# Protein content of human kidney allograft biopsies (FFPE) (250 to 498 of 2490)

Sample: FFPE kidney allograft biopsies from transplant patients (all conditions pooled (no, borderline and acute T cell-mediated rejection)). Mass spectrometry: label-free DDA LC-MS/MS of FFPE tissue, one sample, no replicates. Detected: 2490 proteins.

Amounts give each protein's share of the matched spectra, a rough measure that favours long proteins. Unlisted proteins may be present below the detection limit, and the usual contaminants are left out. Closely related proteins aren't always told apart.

{"rank": 250, "symbol": "AKR1C3", "abundance (ppm)": 970}
{"rank": 251, "symbol": "HP", "abundance (ppm)": 970}
{"rank": 252, "symbol": "RPS15A", "abundance (ppm)": 970}
{"rank": 253, "symbol": "S100A11", "abundance (ppm)": 960}
{"rank": 254, "symbol": "ACSL1", "abundance (ppm)": 960}
{"rank": 255, "symbol": "DPYS", "abundance (ppm)": 960}
{"rank": 256, "symbol": "NID1", "abundance (ppm)": 960}
{"rank": 257, "symbol": "PPIB", "abundance (ppm)": 960}
{"rank": 258, "symbol": "AHCY", "abundance (ppm)": 960}
{"rank": 259, "symbol": "RPS10", "abundance (ppm)": 950}
{"rank": 260, "symbol": "UQCRFS1", "abundance (ppm)": 940}
{"rank": 261, "symbol": "NDUFS3", "abundance (ppm)": 930}
{"rank": 262, "symbol": "CA1", "abundance (ppm)": 930}
{"rank": 263, "symbol": "RBMX", "abundance (ppm)": 930}
{"rank": 264, "symbol": "RPL7A", "abundance (ppm)": 930}
{"rank": 265, "symbol": "HSP90AB1", "abundance (ppm)": 920}
{"rank": 266, "symbol": "RPL15", "abundance (ppm)": 920}
{"rank": 267, "symbol": "ALDH1L1", "abundance (ppm)": 920}
{"rank": 268, "symbol": "NDUFV1", "abundance (ppm)": 920}
{"rank": 269, "symbol": "RPL5", "abundance (ppm)": 920}
{"rank": 270, "symbol": "RPL8", "abundance (ppm)": 920}
{"rank": 271, "symbol": "PRKAR2A", "abundance (ppm)": 920}
{"rank": 272, "symbol": "TYMP", "abundance (ppm)": 910}
{"rank": 273, "symbol": "SUCLG1", "abundance (ppm)": 910}
{"rank": 274, "symbol": "ILF2", "abundance (ppm)": 910}
{"rank": 275, "symbol": "RPLP0", "abundance (ppm)": 910}
{"rank": 276, "symbol": "CS", "abundance (ppm)": 900}
{"rank": 277, "symbol": "ACSF2", "abundance (ppm)": 900}
{"rank": 278, "symbol": "DHX9", "abundance (ppm)": 900}
{"rank": 279, "symbol": "CRYM", "abundance (ppm)": 900}
{"rank": 280, "symbol": "HNRNPH1", "abundance (ppm)": 900}
{"rank": 281, "symbol": "RPL3", "abundance (ppm)": 900}
{"rank": 282, "symbol": "PFKL", "abundance (ppm)": 890}
{"rank": 283, "symbol": "HPX", "abundance (ppm)": 890}
{"rank": 284, "symbol": "ACAA1", "abundance (ppm)": 890}
{"rank": 285, "symbol": "RPS7", "abundance (ppm)": 890}
{"rank": 286, "symbol": "RPL4", "abundance (ppm)": 890}
{"rank": 287, "symbol": "CAPN1", "abundance (ppm)": 880}
{"rank": 288, "symbol": "RAB7A", "abundance (ppm)": 880}
{"rank": 289, "symbol": "GRHPR", "abundance (ppm)": 880}
{"rank": 290, "symbol": "KHK", "abundance (ppm)": 880}
{"rank": 291, "symbol": "MACROH2A1", "abundance (ppm)": 870}
{"rank": 292, "symbol": "AKR7A2", "abundance (ppm)": 870}
{"rank": 293, "symbol": "RPL7", "abundance (ppm)": 870}
{"rank": 294, "symbol": "DPYSL2", "abundance (ppm)": 870}
{"rank": 295, "symbol": "HGD", "abundance (ppm)": 870}
{"rank": 296, "symbol": "FABP3", "abundance (ppm)": 860}
{"rank": 297, "symbol": "ATP1A1", "abundance (ppm)": 860}
{"rank": 298, "symbol": "DHRS4", "abundance (ppm)": 860}
{"rank": 299, "symbol": "COL4A2", "abundance (ppm)": 860}
{"rank": 300, "symbol": "BDH2", "abundance (ppm)": 850}
{"rank": 301, "symbol": "FH", "abundance (ppm)": 850}
{"rank": 302, "symbol": "SOD2", "abundance (ppm)": 850}
{"rank": 303, "symbol": "RPS14", "abundance (ppm)": 850}
{"rank": 304, "symbol": "ASAH1", "abundance (ppm)": 850}
{"rank": 305, "symbol": "DDX39B", "abundance (ppm)": 840}
{"rank": 306, "symbol": "ACADSB", "abundance (ppm)": 840}
{"rank": 307, "symbol": "ACSM2B", "abundance (ppm)": 840}
{"rank": 308, "symbol": "HNRNPC", "abundance (ppm)": 840}
{"rank": 309, "symbol": "CFL1", "abundance (ppm)": 840}
{"rank": 310, "symbol": "MYH9", "abundance (ppm)": 840}
{"rank": 311, "symbol": "GNB2", "abundance (ppm)": 840}
{"rank": 312, "symbol": "BLVRB", "abundance (ppm)": 840}
{"rank": 313, "symbol": "ATP6V1E1", "abundance (ppm)": 830}
{"rank": 314, "symbol": "PTBP1", "abundance (ppm)": 830}
{"rank": 315, "symbol": "RPS6", "abundance (ppm)": 830}
{"rank": 316, "symbol": "AKR7A3", "abundance (ppm)": 830}
{"rank": 317, "symbol": "RPS16", "abundance (ppm)": 830}
{"rank": 318, "symbol": "RPS5", "abundance (ppm)": 830}
{"rank": 319, "symbol": "UGT1A9", "abundance (ppm)": 830}
{"rank": 320, "symbol": "TPM4", "abundance (ppm)": 830}
{"rank": 321, "symbol": "MGAM", "abundance (ppm)": 820}
{"rank": 322, "symbol": "WARS1", "abundance (ppm)": 820}
{"rank": 323, "symbol": "AZGP1", "abundance (ppm)": 820}
{"rank": 324, "symbol": "GNAI2", "abundance (ppm)": 820}
{"rank": 325, "symbol": "HADH", "abundance (ppm)": 820}
{"rank": 326, "symbol": "MTHFD1", "abundance (ppm)": 810}
{"rank": 327, "symbol": "APCS", "abundance (ppm)": 810}
{"rank": 328, "symbol": "RHOA", "abundance (ppm)": 810}
{"rank": 329, "symbol": "COL4A1", "abundance (ppm)": 810}
{"rank": 330, "symbol": "CAPNS1", "abundance (ppm)": 810}
{"rank": 331, "symbol": "MT-CO2", "abundance (ppm)": 810}
{"rank": 332, "symbol": "TINAG", "abundance (ppm)": 800}
{"rank": 333, "symbol": "ATP5F1C", "abundance (ppm)": 800}
{"rank": 334, "symbol": "TGM2", "abundance (ppm)": 800}
{"rank": 335, "symbol": "CKB", "abundance (ppm)": 790}
{"rank": 336, "symbol": "GATD3B", "abundance (ppm)": 790}
{"rank": 337, "symbol": "DLD", "abundance (ppm)": 790}
{"rank": 338, "symbol": "RPL18", "abundance (ppm)": 790}
{"rank": 339, "symbol": "HNRNPR", "abundance (ppm)": 790}
{"rank": 340, "symbol": "DLST", "abundance (ppm)": 790}
{"rank": 341, "symbol": "ECI1", "abundance (ppm)": 790}
{"rank": 342, "symbol": "MPO", "abundance (ppm)": 780}
{"rank": 343, "symbol": "ABHD14B", "abundance (ppm)": 780}
{"rank": 344, "symbol": "SRSF7", "abundance (ppm)": 780}
{"rank": 345, "symbol": "PRDX3", "abundance (ppm)": 780}
{"rank": 346, "symbol": "NONO", "abundance (ppm)": 770}
{"rank": 347, "symbol": "SERPINH1", "abundance (ppm)": 770}
{"rank": 348, "symbol": "COL1A2", "abundance (ppm)": 770}
{"rank": 349, "symbol": "CYB5A", "abundance (ppm)": 770}
{"rank": 350, "symbol": "FTH1", "abundance (ppm)": 760}
{"rank": 351, "symbol": "NIT2", "abundance (ppm)": 760}
{"rank": 352, "symbol": "MTCH2", "abundance (ppm)": 760}
{"rank": 353, "symbol": "VDAC1", "abundance (ppm)": 760}
{"rank": 354, "symbol": "RAP1B", "abundance (ppm)": 760}
{"rank": 355, "symbol": "H2BC20P", "abundance (ppm)": 750}
{"rank": 356, "symbol": "HNRNPD", "abundance (ppm)": 750}
{"rank": 357, "symbol": "SERPINA5", "abundance (ppm)": 750}
{"rank": 358, "symbol": "KCTD12", "abundance (ppm)": 750}
{"rank": 359, "symbol": "CYB5R3", "abundance (ppm)": 750}
{"rank": 360, "symbol": "PDZK1", "abundance (ppm)": 740}
{"rank": 361, "symbol": "APEX1", "abundance (ppm)": 740}
{"rank": 362, "symbol": "PSME1", "abundance (ppm)": 740}
{"rank": 363, "symbol": "UBE2N", "abundance (ppm)": 740}
{"rank": 364, "symbol": "LTF", "abundance (ppm)": 740}
{"rank": 365, "symbol": "VDAC2", "abundance (ppm)": 740}
{"rank": 366, "symbol": "PEPD", "abundance (ppm)": 740}
{"rank": 367, "symbol": "HBD", "abundance (ppm)": 730}
{"rank": 368, "symbol": "CES2", "abundance (ppm)": 730}
{"rank": 369, "symbol": "HLA-A", "abundance (ppm)": 730}
{"rank": 370, "symbol": "CLU", "abundance (ppm)": 730}
{"rank": 371, "symbol": "ANXA11", "abundance (ppm)": 730}
{"rank": 372, "symbol": "PGM1", "abundance (ppm)": 730}
{"rank": 373, "symbol": "CANX", "abundance (ppm)": 730}
{"rank": 374, "symbol": "MCCC2", "abundance (ppm)": 720}
{"rank": 375, "symbol": "P0DOX8", "abundance (ppm)": 720}
{"rank": 376, "symbol": "RPL26", "abundance (ppm)": 720}
{"rank": 377, "symbol": "TLN1", "abundance (ppm)": 720}
{"rank": 378, "symbol": "RPL12", "abundance (ppm)": 710}
{"rank": 379, "symbol": "GSTK1", "abundance (ppm)": 710}
{"rank": 380, "symbol": "NCL", "abundance (ppm)": 710}
{"rank": 381, "symbol": "RIDA", "abundance (ppm)": 710}
{"rank": 382, "symbol": "CLIC4", "abundance (ppm)": 710}
{"rank": 383, "symbol": "EEF1G", "abundance (ppm)": 710}
{"rank": 384, "symbol": "MAOB", "abundance (ppm)": 710}
{"rank": 385, "symbol": "DEFA1", "abundance (ppm)": 710}
{"rank": 386, "symbol": "DDT", "abundance (ppm)": 710}
{"rank": 387, "symbol": "SNX3", "abundance (ppm)": 700}
{"rank": 388, "symbol": "KRT7", "abundance (ppm)": 700}
{"rank": 389, "symbol": "PSME2", "abundance (ppm)": 700}
{"rank": 390, "symbol": "ANP32A", "abundance (ppm)": 700}
{"rank": 391, "symbol": "PSMA5", "abundance (ppm)": 700}
{"rank": 392, "symbol": "CALD1", "abundance (ppm)": 700}
{"rank": 393, "symbol": "CSRP1", "abundance (ppm)": 700}
{"rank": 394, "symbol": "ANXA7", "abundance (ppm)": 700}
{"rank": 395, "symbol": "WDR1", "abundance (ppm)": 700}
{"rank": 396, "symbol": "PSMA1", "abundance (ppm)": 690}
{"rank": 397, "symbol": "HLA-B", "abundance (ppm)": 690}
{"rank": 398, "symbol": "ELAVL1", "abundance (ppm)": 690}
{"rank": 399, "symbol": "SEPTIN2", "abundance (ppm)": 690}
{"rank": 400, "symbol": "PDHB", "abundance (ppm)": 690}
{"rank": 401, "symbol": "SERPINF1", "abundance (ppm)": 690}
{"rank": 402, "symbol": "XRCC6", "abundance (ppm)": 690}
{"rank": 403, "symbol": "HSD17B4", "abundance (ppm)": 680}
{"rank": 404, "symbol": "EPHX1", "abundance (ppm)": 680}
{"rank": 405, "symbol": "ARPC2", "abundance (ppm)": 680}
{"rank": 406, "symbol": "CCT8", "abundance (ppm)": 680}
{"rank": 407, "symbol": "APRT", "abundance (ppm)": 670}
{"rank": 408, "symbol": "PTGR1", "abundance (ppm)": 670}
{"rank": 409, "symbol": "GGH", "abundance (ppm)": 660}
{"rank": 410, "symbol": "SLC25A3", "abundance (ppm)": 660}
{"rank": 411, "symbol": "PRKCSH", "abundance (ppm)": 660}
{"rank": 412, "symbol": "MPST", "abundance (ppm)": 660}
{"rank": 413, "symbol": "RNH1", "abundance (ppm)": 650}
{"rank": 414, "symbol": "COX5A", "abundance (ppm)": 650}
{"rank": 415, "symbol": "PSMB1", "abundance (ppm)": 650}
{"rank": 416, "symbol": "SUB1", "abundance (ppm)": 640}
{"rank": 417, "symbol": "TPP1", "abundance (ppm)": 640}
{"rank": 418, "symbol": "COL14A1", "abundance (ppm)": 640}
{"rank": 419, "symbol": "HIBADH", "abundance (ppm)": 640}
{"rank": 420, "symbol": "CRYAA", "abundance (ppm)": 640}
{"rank": 421, "symbol": "PDHA1", "abundance (ppm)": 640}
{"rank": 422, "symbol": "CAPG", "abundance (ppm)": 640}
{"rank": 423, "symbol": "RAN", "abundance (ppm)": 640}
{"rank": 424, "symbol": "RPL23", "abundance (ppm)": 640}
{"rank": 425, "symbol": "LRPPRC", "abundance (ppm)": 640}
{"rank": 426, "symbol": "AGRN", "abundance (ppm)": 640}
{"rank": 427, "symbol": "RPL23A", "abundance (ppm)": 640}
{"rank": 428, "symbol": "CCT3", "abundance (ppm)": 630}
{"rank": 429, "symbol": "LGALS1", "abundance (ppm)": 630}
{"rank": 430, "symbol": "RPL28", "abundance (ppm)": 630}
{"rank": 431, "symbol": "DCN", "abundance (ppm)": 630}
{"rank": 432, "symbol": "SRSF2", "abundance (ppm)": 630}
{"rank": 433, "symbol": "VIL1", "abundance (ppm)": 630}
{"rank": 434, "symbol": "PCYOX1", "abundance (ppm)": 630}
{"rank": 435, "symbol": "COTL1", "abundance (ppm)": 620}
{"rank": 436, "symbol": "PKLR", "abundance (ppm)": 620}
{"rank": 437, "symbol": "RPL31", "abundance (ppm)": 620}
{"rank": 438, "symbol": "TXN", "abundance (ppm)": 620}
{"rank": 439, "symbol": "GSTM3", "abundance (ppm)": 610}
{"rank": 440, "symbol": "NDUFA9", "abundance (ppm)": 610}
{"rank": 441, "symbol": "ARHGAP1", "abundance (ppm)": 610}
{"rank": 442, "symbol": "SND1", "abundance (ppm)": 610}
{"rank": 443, "symbol": "HMGCL", "abundance (ppm)": 610}
{"rank": 444, "symbol": "RAB5C", "abundance (ppm)": 610}
{"rank": 445, "symbol": "PGLS", "abundance (ppm)": 610}
{"rank": 446, "symbol": "UGT2B7", "abundance (ppm)": 610}
{"rank": 447, "symbol": "DARS1", "abundance (ppm)": 600}
{"rank": 448, "symbol": "AMN", "abundance (ppm)": 600}
{"rank": 449, "symbol": "ACOT2", "abundance (ppm)": 600}
{"rank": 450, "symbol": "UGDH", "abundance (ppm)": 600}
{"rank": 451, "symbol": "PSMB8", "abundance (ppm)": 600}
{"rank": 452, "symbol": "PSMA7", "abundance (ppm)": 600}
{"rank": 453, "symbol": "CTSZ", "abundance (ppm)": 600}
{"rank": 454, "symbol": "GNG12", "abundance (ppm)": 600}
{"rank": 455, "symbol": "NAGK", "abundance (ppm)": 600}
{"rank": 456, "symbol": "RPL17", "abundance (ppm)": 590}
{"rank": 457, "symbol": "UGP2", "abundance (ppm)": 590}
{"rank": 458, "symbol": "SERPINB6", "abundance (ppm)": 590}
{"rank": 459, "symbol": "EIF5A", "abundance (ppm)": 590}
{"rank": 460, "symbol": "CCT2", "abundance (ppm)": 590}
{"rank": 461, "symbol": "RPS13", "abundance (ppm)": 590}
{"rank": 462, "symbol": "RPL10", "abundance (ppm)": 590}
{"rank": 463, "symbol": "CDC42", "abundance (ppm)": 590}
{"rank": 464, "symbol": "GLS", "abundance (ppm)": 590}
{"rank": 465, "symbol": "RAB2A", "abundance (ppm)": 590}
{"rank": 466, "symbol": "SPR", "abundance (ppm)": 590}
{"rank": 467, "symbol": "SPTAN1", "abundance (ppm)": 590}
{"rank": 468, "symbol": "SSBP1", "abundance (ppm)": 590}
{"rank": 469, "symbol": "SHMT2", "abundance (ppm)": 580}
{"rank": 470, "symbol": "TUBA4A", "abundance (ppm)": 580}
{"rank": 471, "symbol": "ACTR2", "abundance (ppm)": 580}
{"rank": 472, "symbol": "SRSF3", "abundance (ppm)": 580}
{"rank": 473, "symbol": "ADH1B", "abundance (ppm)": 580}
{"rank": 474, "symbol": "YWHAG", "abundance (ppm)": 580}
{"rank": 475, "symbol": "CTSB", "abundance (ppm)": 580}
{"rank": 476, "symbol": "HDGF", "abundance (ppm)": 580}
{"rank": 477, "symbol": "S100A6", "abundance (ppm)": 580}
{"rank": 478, "symbol": "COX6B1", "abundance (ppm)": 570}
{"rank": 479, "symbol": "SLC3A2", "abundance (ppm)": 570}
{"rank": 480, "symbol": "ILF3", "abundance (ppm)": 570}
{"rank": 481, "symbol": "FAH", "abundance (ppm)": 570}
{"rank": 482, "symbol": "SAMHD1", "abundance (ppm)": 570}
{"rank": 483, "symbol": "UQCRB", "abundance (ppm)": 570}
{"rank": 484, "symbol": "RPL10A", "abundance (ppm)": 570}
{"rank": 485, "symbol": "F13A1", "abundance (ppm)": 570}
{"rank": 486, "symbol": "HNRNPL", "abundance (ppm)": 570}
{"rank": 487, "symbol": "RPS20", "abundance (ppm)": 570}
{"rank": 488, "symbol": "TXNDC5", "abundance (ppm)": 560}
{"rank": 489, "symbol": "SLC25A13", "abundance (ppm)": 560}
{"rank": 490, "symbol": "SH3BGRL3", "abundance (ppm)": 560}
{"rank": 491, "symbol": "RPL14", "abundance (ppm)": 560}
{"rank": 492, "symbol": "RENBP", "abundance (ppm)": 550}
{"rank": 493, "symbol": "HLA-DRB1", "abundance (ppm)": 550}
{"rank": 494, "symbol": "RPL24", "abundance (ppm)": 550}
{"rank": 495, "symbol": "PPP1CA", "abundance (ppm)": 550}
{"rank": 496, "symbol": "ARPC4", "abundance (ppm)": 550}
{"rank": 497, "symbol": "ACTN1", "abundance (ppm)": 550}
{"rank": 498, "symbol": "IDH3A", "abundance (ppm)": 550}